A0A287E3Q3 Uncharacterized protein, Hordeum vulgare

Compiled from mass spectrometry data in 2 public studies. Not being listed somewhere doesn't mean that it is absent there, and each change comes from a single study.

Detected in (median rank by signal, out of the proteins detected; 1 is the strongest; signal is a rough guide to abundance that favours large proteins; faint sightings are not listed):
root — #660 of 1900 (1 study)
root tip — #1300 of 3900 (1 study)
shoot — #920 of 1800 (1 study)